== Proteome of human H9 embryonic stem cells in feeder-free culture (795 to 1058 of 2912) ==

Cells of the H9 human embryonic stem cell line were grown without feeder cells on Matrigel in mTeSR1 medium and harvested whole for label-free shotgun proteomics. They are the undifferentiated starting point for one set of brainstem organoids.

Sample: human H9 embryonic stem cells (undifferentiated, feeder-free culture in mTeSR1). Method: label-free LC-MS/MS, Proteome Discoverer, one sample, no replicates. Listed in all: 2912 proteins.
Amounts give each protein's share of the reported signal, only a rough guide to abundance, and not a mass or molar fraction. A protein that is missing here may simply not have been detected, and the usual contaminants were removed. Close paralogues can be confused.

P4HA1 (Prolyl 4-hydroxylase subunit alpha-1): 110 ppm; ANP32A (Acidic leucine-rich nuclear phosphoprotein 32 family member A): 110 ppm; POLR2B (DNA-directed RNA polymerase II subunit RPB2): 110 ppm; CTBP1 (C-terminal-binding protein 1): 110 ppm; FARSB (Phenylalanine--tRNA ligase beta subunit): 110 ppm; NUP43 (Nucleoporin Nup43): 110 ppm; DDX47 (Probable ATP-dependent RNA helicase DDX47): 110 ppm; SCD (Stearoyl-CoA desaturase): 110 ppm; KTN1 (Kinectin): 110 ppm; PSMB5 (Proteasome subunit beta type-5): 110 ppm; MRPL11 (Large ribosomal subunit protein uL11m): 110 ppm; MYDGF (Myeloid-derived growth factor): 110 ppm; MYL12B (Myosin regulatory light chain 12B): 110 ppm; CYB5A (Cytochrome b5): 110 ppm; PSMB1 (Proteasome subunit beta type-1): 110 ppm; MDC1 (Mediator of DNA damage checkpoint protein 1): 110 ppm; SDHA (Succinate dehydrogenase [ubiquinone] flavoprotein subunit, mitochondrial): 110 ppm; DNAJA1 (DnaJ homolog subfamily A member 1): 110 ppm; HLA-A (HLA class I histocompatibility antigen, A alpha chain): 110 ppm; LIN7C (Protein lin-7 homolog C): 110 ppm; BRD4 (Bromodomain-containing protein 4): 110 ppm; TUBB3 (Tubulin beta-3 chain): 110 ppm.
PABPC4 (Polyadenylate-binding protein 4): 110 ppm; CLIC4 (Chloride intracellular channel protein 4): 110 ppm; EIF4H (Eukaryotic translation initiation factor 4H): 110 ppm; RAE1 (mRNA export factor RAE1): 110 ppm; NARS1 (Asparagine--tRNA ligase, cytoplasmic): 110 ppm; UBE2N (Ubiquitin-conjugating enzyme E2 N): 110 ppm; TNPO1 (Transportin-1): 110 ppm; HSPB1 (Heat shock protein beta-1): 110 ppm; PLRG1 (Pleiotropic regulator 1): 110 ppm; ACOT7 (Cytosolic acyl coenzyme A thioester hydrolase): 110 ppm; CLPX (ATP-dependent clpX-like chaperone, mitochondrial): 110 ppm; PLS3 (Plastin-3): 110 ppm; RBM10 (RNA-binding protein 10): 100 ppm; DNMT1 (DNA (cytosine-5)-methyltransferase 1): 100 ppm; RAB14 (Ras-related protein Rab-14): 100 ppm; PTK7 (Inactive tyrosine-protein kinase 7): 100 ppm; VDAC3 (Non-selective voltage-gated ion channel VDAC3): 100 ppm; GRPEL1 (GrpE protein homolog 1, mitochondrial): 100 ppm; NDUFB10 (NADH dehydrogenase [ubiquinone] 1 beta subcomplex subunit 10): 100 ppm; ATP5IF1 (ATPase inhibitor, mitochondrial): 100 ppm; VAPA (Vesicle-associated membrane protein-associated protein A): 100 ppm; CDC42 (Cell division control protein 42 homolog): 100 ppm.
ARCN1 (Coatomer subunit delta): 100 ppm; IQGAP1 (Ras GTPase-activating-like protein IQGAP1): 100 ppm; RAB2A (Ras-related protein Rab-2A): 100 ppm; TMEM43 (Transmembrane protein 43): 100 ppm; CLU (Clusterin): 100 ppm; ACTR3 (Actin-related protein 3): 100 ppm; SMARCD1 (SWI/SNF-related matrix-associated actin-dependent regulator of chromatin subfamily D member 1): 100 ppm; EIF3H (Eukaryotic translation initiation factor 3 subunit H): 100 ppm; PTBP2 (Polypyrimidine tract-binding protein 2): 100 ppm; DNAJC8 (DnaJ homolog subfamily C member 8): 100 ppm; NOMO2 (BOS complex subunit NOMO2): 100 ppm; PRRC2C (Protein PRRC2C): 100 ppm; PDS5B (Sister chromatid cohesion protein PDS5 homolog B): 100 ppm; CPSF6 (Cleavage and polyadenylation specificity factor subunit 6): 100 ppm; TBCA (Tubulin-specific chaperone A): 100 ppm; AP2A1 (AP-2 complex subunit alpha-1): 99 ppm; VASP (Vasodilator-stimulated phosphoprotein): 99 ppm; NNT (NAD(P) transhydrogenase, mitochondrial): 99 ppm; RBPMS2 (RNA-binding protein with multiple splicing 2): 99 ppm; MTA2 (Metastasis-associated protein MTA2): 98 ppm; MSH6 (DNA mismatch repair protein Msh6): 98 ppm; NUP133 (Nuclear pore complex protein Nup133): 98 ppm.
EXOSC4 (Exosome complex component RRP41): 98 ppm; RBPMS (RNA-binding protein with multiple splicing): 97 ppm; UTP20 (Small subunit processome component 20 homolog): 97 ppm; RIF1 (Telomere-associated protein RIF1): 97 ppm; RPF2 (Ribosome production factor 2 homolog): 97 ppm; VAPB (Vesicle-associated membrane protein-associated protein B/C): 97 ppm; GGH (Gamma-glutamyl hydrolase): 96 ppm; NRAS (GTPase NRas): 96 ppm; LBR (Delta(14)-sterol reductase LBR): 96 ppm; WDR18 (WD repeat-containing protein 18): 96 ppm; ZC3H14 (Zinc finger CCCH domain-containing protein 14): 95 ppm; AP2M1 (AP-2 complex subunit mu): 95 ppm; EXOSC10 (Exosome complex component 10): 95 ppm; NPEPPS (Puromycin-sensitive aminopeptidase): 94 ppm; MACF1 (Microtubule-actin cross-linking factor 1, isoforms 1/2/3/4/5): 94 ppm; GFM1 (Elongation factor G, mitochondrial): 94 ppm; PRPF3 (U4/U6 small nuclear ribonucleoprotein Prp3): 94 ppm; NUP98 (Nuclear pore complex protein Nup98-Nup96): 94 ppm; CRMP1 (Dihydropyrimidinase-related protein 1): 94 ppm; TARS1 (Threonine--tRNA ligase 1, cytoplasmic): 94 ppm; SF3B6 (Splicing factor 3B subunit 6): 94 ppm; APEX1 (DNA repair nuclease/redox regulator APEX1): 94 ppm.
RBM17 (Splicing factor 45): 93 ppm; EIF4G2 (Eukaryotic translation initiation factor 4 gamma 2): 93 ppm; TIMM44 (Mitochondrial import inner membrane translocase subunit TIM44): 93 ppm; TOMM22 (Mitochondrial import receptor subunit TOM22 homolog): 92 ppm; HNRNPH2 (Heterogeneous nuclear ribonucleoprotein H2): 92 ppm; ERP44 (Endoplasmic reticulum resident protein 44): 92 ppm; HK2 (Hexokinase-2): 91 ppm; CPSF7 (Cleavage and polyadenylation specificity factor subunit 7): 91 ppm; MLEC (Malectin): 91 ppm; LTA4H (Leukotriene A-4 hydrolase): 91 ppm; TP53BP1 (TP53-binding protein 1): 91 ppm; ATXN2L (Ataxin-2-like protein): 91 ppm; COPB2 (Coatomer subunit beta'): 91 ppm; FLOT1 (Flotillin-1): 90 ppm; ERBB2 (Receptor tyrosine-protein kinase erbB-2): 90 ppm; ANXA2 (Annexin A2): 90 ppm; HEXB (Beta-hexosaminidase subunit beta): 89 ppm; CGN (Cingulin): 89 ppm; GLA (Alpha-galactosidase A): 89 ppm; CTBP2 (C-terminal-binding protein 2): 89 ppm; HSD17B12 (Very-long-chain 3-oxoacyl-CoA reductase): 88 ppm; PSMD4 (26S proteasome non-ATPase regulatory subunit 4): 88 ppm.
CSTF2 (Cleavage stimulation factor subunit 2): 88 ppm; SOD2 (Superoxide dismutase [Mn], mitochondrial): 88 ppm; AFDN (Afadin): 88 ppm; TOMM40 (Mitochondrial import receptor subunit TOM40 homolog): 88 ppm; MANF (Mesencephalic astrocyte-derived neurotrophic factor): 87 ppm; RTN4 (Reticulon-4): 87 ppm; CORO1B (Coronin-1B): 87 ppm; HINT1 (Adenosine 5'-monophosphoramidase HINT1): 87 ppm; MRPL45 (Large ribosomal subunit protein mL45): 86 ppm; DDX6 (Probable ATP-dependent RNA helicase DDX6): 86 ppm; ACTR2 (Actin-related protein 2): 86 ppm; MCCC2 (Methylcrotonoyl-CoA carboxylase beta chain, mitochondrial): 86 ppm; ADNP (Activity-dependent neuroprotector homeobox protein): 86 ppm; MRPS22 (Small ribosomal subunit protein mS22): 86 ppm; ANXA6 (Annexin A6): 86 ppm; GSPT1 (Eukaryotic peptide chain release factor GTP-binding subunit ERF3A): 86 ppm; XPO1 (Exportin-1): 86 ppm; WTAP (Pre-mRNA-splicing regulator WTAP): 86 ppm; GLG1 (Golgi apparatus protein 1): 86 ppm; NUP107 (Nuclear pore complex protein Nup107): 85 ppm; NUP153 (Nuclear pore complex protein Nup153): 85 ppm; POLR2E (DNA-directed RNA polymerases I, II, and III subunit RPABC1): 85 ppm.
PPAN (Suppressor of SWI4 1 homolog): 85 ppm; CEBPZ (CCAAT/enhancer-binding protein zeta): 85 ppm; CHERP (Calcium homeostasis endoplasmic reticulum protein): 85 ppm; MTHFD2 (Bifunctional methylenetetrahydrofolate dehydrogenase/cyclohydrolase, mitochondrial): 85 ppm; PCCA (Propionyl-CoA carboxylase alpha chain, mitochondrial): 85 ppm; CIRBP (Cold-inducible RNA-binding protein): 84 ppm; LAP3 (Cytosol aminopeptidase): 84 ppm; ZNF532 (Zinc finger protein 532): 84 ppm; ADH5 (Alcohol dehydrogenase class-3): 84 ppm; YLPM1 (YLP motif-containing protein 1): 84 ppm; LLGL1 (Lethal(2) giant larvae protein homolog 1): 84 ppm; GOLM1 (Golgi membrane protein 1): 83 ppm; GALNT2 (Polypeptide N-acetylgalactosaminyltransferase 2): 83 ppm; NDUFS3 (NADH dehydrogenase [ubiquinone] iron-sulfur protein 3, mitochondrial): 83 ppm; RRP12 (RRP12-like protein): 83 ppm; AHCTF1 (Protein ELYS): 83 ppm; LETM1 (Mitochondrial proton/calcium exchanger protein): 82 ppm; BPTF (Nucleosome-remodeling factor subunit BPTF): 82 ppm; HMGCS1 (Hydroxymethylglutaryl-CoA synthase, cytoplasmic): 82 ppm; AKR1A1 (Aldo-keto reductase family 1 member A1): 82 ppm; ZYX (Zyxin): 82 ppm; FKBP2 (Peptidyl-prolyl cis-trans isomerase FKBP2): 81 ppm.
CPSF1 (Cleavage and polyadenylation specificity factor subunit 1): 81 ppm; COLGALT1 (Procollagen galactosyltransferase 1): 81 ppm; PPP1CB (Serine/threonine-protein phosphatase PP1-beta catalytic subunit): 81 ppm; SRPRB (Signal recognition particle receptor subunit beta): 80 ppm; SEPTIN11 (Septin-11): 80 ppm; DDX56 (Probable ATP-dependent RNA helicase DDX56): 80 ppm; CKAP5 (Cytoskeleton-associated protein 5): 80 ppm; MRPL39 (Large ribosomal subunit protein mL39): 80 ppm; SARS2 (Serine--tRNA ligase, mitochondrial): 80 ppm; KIF22 (Kinesin-like protein KIF22): 79 ppm; CYB5R3 (NADH-cytochrome b5 reductase 3): 79 ppm; TECR (Very-long-chain enoyl-CoA reductase): 79 ppm; IGF2R (Cation-independent mannose-6-phosphate receptor): 79 ppm; CRTAP (Cartilage-associated protein): 78 ppm; PRPF4 (U4/U6 small nuclear ribonucleoprotein Prp4): 78 ppm; SACM1L (Phosphatidylinositol-3-phosphatase SAC1): 78 ppm; YWHAH (14-3-3 protein eta): 78 ppm; MTDH (Protein LYRIC): 78 ppm; NCOA5 (Nuclear receptor coactivator 5): 78 ppm; CCDC86 (Coiled-coil domain-containing protein 86): 78 ppm; ARF3 (ADP-ribosylation factor 3): 78 ppm; ACADVL (Very long-chain specific acyl-CoA dehydrogenase, mitochondrial): 78 ppm.
PHF5A (PHD finger-like domain-containing protein 5A): 77 ppm; MRPL17 (Large ribosomal subunit protein bL17m): 77 ppm; DHCR7 (7-dehydrocholesterol reductase): 77 ppm; NIFK (MKI67 FHA domain-interacting nucleolar phosphoprotein): 77 ppm; PSMA4 (Proteasome subunit alpha type-4): 77 ppm; CAPZA2 (F-actin-capping protein subunit alpha-2): 77 ppm; ALDOC (Fructose-bisphosphate aldolase C): 77 ppm; WDR5 (WD repeat-containing protein 5): 77 ppm; PSMB2 (Proteasome subunit beta type-2): 77 ppm; PMPCA (Mitochondrial-processing peptidase subunit alpha): 77 ppm; NUTF2 (Nuclear transport factor 2): 77 ppm; DNAJC19 (Mitochondrial import inner membrane translocase subunit TIM14): 76 ppm; TPT1 (Translationally-controlled tumor protein): 76 ppm; FKBP1A (Peptidyl-prolyl cis-trans isomerase FKBP1A): 76 ppm; TCEA1 (Transcription elongation factor A protein 1): 76 ppm; NOP16 (Nucleolar protein 16): 76 ppm; GLO1 (Lactoylglutathione lyase): 76 ppm; NDC1 (Nucleoporin NDC1): 76 ppm; APRT (Adenine phosphoribosyltransferase): 76 ppm; SMCHD1 (Structural maintenance of chromosomes flexible hinge domain-containing protein 1): 76 ppm; FEN1 (Flap endonuclease 1): 75 ppm; SIN3A (Paired amphipathic helix protein Sin3a): 75 ppm.
EIF3L (Eukaryotic translation initiation factor 3 subunit L): 75 ppm; NDUFA13 (NADH dehydrogenase [ubiquinone] 1 alpha subcomplex subunit 13): 75 ppm; BAZ1B (Tyrosine-protein kinase BAZ1B): 75 ppm; RDX (Radixin): 75 ppm; AAAS (Aladin): 75 ppm; GLYR1 (Cytokine-like nuclear factor N-PAC): 74 ppm; MRTO4 (mRNA turnover protein 4 homolog): 74 ppm; PSMD3 (26S proteasome non-ATPase regulatory subunit 3): 74 ppm; SEPHS1 (Selenide, water dikinase 1): 74 ppm; MRPL27 (Large ribosomal subunit protein bL27m): 74 ppm; PSMD7 (26S proteasome non-ATPase regulatory subunit 7): 74 ppm; NCSTN (Nicastrin): 73 ppm; UTP4 (U3 small nucleolar RNA-associated protein 4 homolog): 73 ppm; MAN2B1 (Lysosomal alpha-mannosidase): 73 ppm; QKI (KH domain-containing RNA-binding protein QKI): 73 ppm; DIABLO (Diablo IAP-binding mitochondrial protein): 73 ppm; TMEM205 (Transmembrane protein 205): 73 ppm; GCN1 (Stalled ribosome sensor GCN1): 73 ppm; MPST (3-mercaptopyruvate sulfurtransferase): 73 ppm; ACACA (Acetyl-CoA carboxylase 1): 73 ppm; PPIL1 (Peptidyl-prolyl cis-trans isomerase-like 1): 73 ppm; ACOT9 (Acyl-coenzyme A thioesterase 9, mitochondrial): 73 ppm.
SUCLG1 (Succinate--CoA ligase [ADP/GDP-forming] subunit alpha, mitochondrial): 73 ppm; NDUFA5 (NADH dehydrogenase [ubiquinone] 1 alpha subcomplex subunit 5): 73 ppm; UBAP2L (Ubiquitin-associated protein 2-like): 72 ppm; FDXR (NADPH:adrenodoxin oxidoreductase, mitochondrial): 71 ppm; CYP51A1 (Lanosterol 14-alpha demethylase): 71 ppm; BTF3L4 (Transcription factor BTF3 homolog 4): 71 ppm; VCAN (Versican core protein): 71 ppm; SAMM50 (Sorting and assembly machinery component 50 homolog): 71 ppm; PRMT1 (Protein arginine N-methyltransferase 1): 70 ppm; PPIF (Peptidyl-prolyl cis-trans isomerase F, mitochondrial): 70 ppm; JPT1 (Jupiter microtubule associated homolog 1): 70 ppm; NDUFA2 (NADH dehydrogenase [ubiquinone] 1 alpha subcomplex subunit 2): 70 ppm; OXCT1 (Succinyl-CoA:3-ketoacid coenzyme A transferase 1, mitochondrial): 70 ppm; BACC1 (BPTF-associated chromatin complex component 1): 70 ppm; ATAD3A (ATPase family AAA domain-containing protein 3A): 70 ppm; SAFB2 (Scaffold attachment factor B2): 69 ppm; PSMD1 (26S proteasome non-ATPase regulatory subunit 1): 69 ppm; RAB6B (Ras-related protein Rab-6B): 69 ppm; ARPC4 (Actin-related protein 2/3 complex subunit 4): 69 ppm; DNASE2 (Deoxyribonuclease-2-alpha): 69 ppm; NOL7 (U3 small nucleolar RNA-associated protein NOL7): 69 ppm; PALS2 (Protein PALS2): 69 ppm.
CLTA (Clathrin light chain A): 69 ppm; DHX30 (ATP-dependent RNA helicase DHX30): 69 ppm; LASP1 (LIM and SH3 domain protein 1): 69 ppm; PRRC2A (Protein PRRC2A): 69 ppm; BRD2 (Bromodomain-containing protein 2): 69 ppm; ABCE1 (ATP-binding cassette sub-family E member 1): 69 ppm; EPB41 (Protein 4.1): 69 ppm; PDCD6IP (Programmed cell death 6-interacting protein): 69 ppm; ARL6IP1 (ADP-ribosylation factor-like protein 6-interacting protein 1): 69 ppm; P3H1 (Prolyl 3-hydroxylase 1): 68 ppm; HP1BP3 (Heterochromatin protein 1-binding protein 3): 68 ppm; AKR1B1 (Aldo-keto reductase family 1 member B1): 68 ppm; DDX52 (Probable ATP-dependent RNA helicase DDX52): 68 ppm; SEC22B (Vesicle-trafficking protein SEC22b): 68 ppm; ITGA6 (Integrin alpha-6): 68 ppm; PSMD6 (26S proteasome non-ATPase regulatory subunit 6): 68 ppm; MRPL23 (Large ribosomal subunit protein uL23m): 68 ppm; PWP1 (Periodic tryptophan protein 1 homolog): 68 ppm; HUWE1 (E3 ubiquitin-protein ligase HUWE1): 68 ppm; FGF2 (Fibroblast growth factor 2): 68 ppm; AIMP1 (Aminoacyl tRNA synthase complex-interacting multifunctional protein 1): 68 ppm; USP39 (Ubiquitin carboxyl-terminal hydrolase 39): 67 ppm.